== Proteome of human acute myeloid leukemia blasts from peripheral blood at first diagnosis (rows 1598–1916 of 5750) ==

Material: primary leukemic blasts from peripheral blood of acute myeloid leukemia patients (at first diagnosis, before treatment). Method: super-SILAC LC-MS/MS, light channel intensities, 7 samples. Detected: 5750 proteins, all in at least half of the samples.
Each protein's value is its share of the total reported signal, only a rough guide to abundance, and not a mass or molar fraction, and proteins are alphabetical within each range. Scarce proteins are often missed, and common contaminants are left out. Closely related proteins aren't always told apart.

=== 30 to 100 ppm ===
gene name	protein id
AARS2	Q5JTZ9
ABCD3	P28288
ACADSB	P45954
ACBD3	Q9H3P7
ACOX1	Q15067
ACSF2	Q96CM8
ACSL4	O60488
ACTR1B	P42025
ADNP	Q9H2P0
ADRM1	Q16186
AGO1	Q9UL18
AGTRAP	Q6RW13
AHCYL1	O43865
AKAP9	Q99996
ALAD	P13716
ALDH1L1	O75891
AP2A2	O94973
AP2M1	Q96CW1
APOOL	Q6UXV4
ARF6	P62330
ARHGAP25	P42331
ARHGEF17	Q96PE2
ARSA	P15289
ATM	Q13315
ATP11B	Q9Y2G3
ATP5F1EP2/ATP5F1E	Q5VTU8
ATP5PF	P18859
ATPAF1	Q5TC12
ATXN10	Q9UBB4
BLMH	Q13867
BORCS7	Q96B45
BPNT1	O95861
BRCC3	P46736
BRIX1	Q8TDN6
BSG	P35613
BST1	Q10588
BTF3L4	Q96K17
BUD31	P41223
BZW2	Q9Y6E2
C11orf54	Q9H0W9
C3	P01024
CAB39	Q9Y376
CASP1	P29466
CASP3	P42574
CAST	P20810
CBFB	Q13951
CDC73	Q6P1J9
CDK5RAP3	Q96JB5
CENPK	Q9BS16
CETN2	P41208
CHCHD2/CHCHD2P9	Q9Y6H1
CHORDC1	Q9UHD1
CKAP4	Q07065
CLC	Q05315
CLIC4	Q9Y696
CLPP	Q16740
COPS2	P61201
COPS5	Q92905
COPS6	Q7L5N1
COPS7B	Q9H9Q2
COQ5	Q5HYK3
COQ9	O75208
COX7C	P15954
CPVL	Q9H3G5
CREB1	P16220
CRLF3	Q8IUI8
CRNKL1	Q9BZJ0
CSNK2A2	P19784
CSTF1	Q05048
CTPS1	P17812
CUL3	Q13618
CYBC1	Q9BQA9
DCK	P27707
DDX19A	Q9NUU7
DDX24	Q9GZR7
DDX47	Q9H0S4
DDX50	Q9BQ39
DEFA1	P59665
DIDO1	Q9BTC0
DNAJC11	Q9NVH1
DNAJC3	Q13217
DNPEP	Q9ULA0
DOCK11	Q5JSL3
DPM1	O60762
DSTN	P60981
ECHDC1	Q9NTX5
EDF1	O60869
EEA1	Q15075
EEF1E1	O43324
EIF1	P41567
EIF2AK2	P19525
EIF2B1	Q14232
EIF4B	P23588
ELANE	P08246
ELOB	Q15370
ELOC	Q15369
EPS15L1	Q9UBC2
ERAP2	Q6P179
ETFDH	Q16134
ETV6	P41212
FAHD1	Q6P587
FAM162A	Q96A26
FDFT1	P37268
FKBP15	Q5T1M5
FNTA	P49354
G3BP2	Q9UN86
GALK1	P51570
GATAD2B	Q8WXI9
GEMIN5	Q8TEQ6
GFM1	Q96RP9
GHITM	Q9H3K2
GIMAP1	Q8WWP7
GNAI3	P08754
GNAQ	P50148
GNB4	Q9HAV0
GNL3	Q9BVP2
GOLPH3	Q9H4A6
GORASP2	Q9H8Y8
GP1BA	P07359
GPS1	Q13098
GPX4	P36969
GRPEL1	Q9HAV7
GSS	P48637
GTF3C4	Q9UKN8
HEBP1	Q9NRV9
HMOX2	P30519
HTRA2	O43464
IAH1	Q2TAA2
IGF2BP3	O00425
ILVBL	A1L0T0
IMPA1	P29218
INTS1	Q8N201
INTS3	Q68E01
IST1	P53990
ITGAX	P20702
KIF2A	O00139
LACTB	P83111
LANCL1	O43813
LARP7	Q4G0J3
LAS1L	Q9Y4W2
LGALS3BP	Q08380
LSM5	Q9Y4Y9
LY75	O60449
LYPLA2	O95372
MAP1S	Q66K74
MAP2K2	P36507
MFAP1	P55081
MGST2	Q99735
MICAL1	Q8TDZ2
MMUT	P22033
MOB1A/MOB1B	Q9H8S9
MPG	P29372
MPP1	Q00013
MRPL37	Q9BZE1
MRPL44	Q9H9J2
MRPS22	P82650
MRPS27	Q92552
MRPS35	P82673
MTOR	P42345
MYCBP	Q99417
MYOF	Q9NZM1
NAA10	P41227
NBAS	A2RRP1
NBN	O60934
NCOA5	Q9HCD5
NDUFA5	Q16718
NDUFA8	P51970
NDUFB10	O96000
NDUFB4	O95168
NDUFS7	O75251
NEK9	Q8TD19
NELFB	Q8WX92
NFKB1	P19838
NIFK	Q9BYG3
NIPBL	Q6KC79
NOC2L	Q9Y3T9
NOL6	Q9H6R4
NT5C2	P49902
NUDT5	Q9UKK9
NUP188	Q5SRE5
NUP37	Q8NFH4
OAT	P04181
OGT	O15294
OSBP	P22059
OXSR1	O95747
PACSIN2	Q9UNF0
PAF1	Q8N7H5
PAPSS1	O43252
PCCA	P05165
PCNP	Q8WW12
PCYT1A	P49585
PDCD10	Q9BUL8
PEPD	P12955
PFDN2	Q9UHV9
PGRMC2	O15173
PHF5A	Q7RTV0
PIGK	Q92643
PIGT	Q969N2
PIK3R1	P27986
PIP4K2A	P48426
PITPNB	P48739
PLOD3	O60568
PLPBP	O94903
POLD1	P28340
POLR2E	P19388
POR	P16435
PPP1CB	P62140
PPP1R12A	O14974
PPP1R8	Q12972
PPP2R2A	P63151
PPP4R3A	Q6IN85
PREB	Q9HCU5
PRPSAP2	O60256
PRRC2C	Q9Y520
PSMB6	P28072
PSME3	P61289
PSMF1	Q92530
PTGS1	P23219
PUS1	Q9Y606
QDPR	P09417
QKI	Q96PU8
RAB18	Q9NP72
RAB5B	P61020
RAB6A	P20340
RAP1GDS1	P52306
RAP2B	P61225
RBBP5	Q15291
RBM10	P98175
RBM15	Q96T37
RBM17	Q96I25
RBM22	Q9NW64
RCN2	Q14257
RCOR1	Q9UKL0
RER1	O15258
RFC2	P35250
RFC3	P40938
RFC4	P35249
RNASEH2A	O75792
RNASEH2B	Q5TBB1
RNASEH2C	Q8TDP1
RPL7L1	Q6DKI1
RRP1B	Q14684
RRP9	O43818
RRS1	Q15050
RTN3	O95197
S100A10	P60903
SARS2	Q9NP81
SATB1	Q01826
SCAMP3	O14828
SCPEP1	Q9HB40
SEC16A	O15027
SEC23B	Q15437
SEC61G	P60059
SEH1L	Q96EE3
SELENBP1	Q13228
SELENOF	O60613
SEPTIN11	Q9NVA2
SERPINB9	P50453
SF3B5	Q9BWJ5
SH3BP1	Q9Y3L3
SH3GLB1	Q9Y371
SH3KBP1	Q96B97
SKIC3	Q6PGP7
SLC25A10	Q9UBX3
SLC3A2	P08195
SLC4A2	P04920
SLTM	Q9NWH9
SMARCA4	P51532
SNX5	Q9Y5X3
STAT6	P42226
STAU2	Q9NUL3
STRN	O43815
SUGP2	Q8IX01
SULT1A1/SULT1A2	P50225
SYPL1	Q16563
TAP2	Q03519
TBC1D15	Q8TC07
TBRG4	Q969Z0
THOC1	Q96FV9
THOC5	Q13769
THYN1	Q9P016
TIAL1	Q01085
TIPRL	O75663
TM9SF2	Q99805
TM9SF4	Q92544
TMX3	Q96JJ7
TNPO3	Q9Y5L0
TOLLIP	Q9H0E2
TOMM6	Q96B49
TRMT1L	Q7Z2T5
TRNT1	Q96Q11
TSFM	P43897
TXNDC17	Q9BRA2
TXNRD2	Q9NNW7
TYMP	P19971
UBLCP1	Q8WVY7
UFM1	P61960
UNC45A	Q9H3U1
UQCRH/UQCRHL	P07919
USP10	Q14694
UTRN	P46939
VAMP3	Q15836
VBP1	P61758
VIRMA	Q69YN4
VTA1	Q9NP79
WASF2	Q9Y6W5
WASHC2A	Q641Q2
WBP11	Q9Y2W2
WDR12	Q9GZL7
WDR18	Q9BV38
WRNIP1	Q96S55
XRCC1	P18887
YARS2	Q9Y2Z4
ZC3H11A	O75152
ZC3H4	Q9UPT8
ZC3HAV1	Q7Z2W4
ZMIZ1	Q9ULJ6
ZNF326	Q5BKZ1
ZRANB2	O95218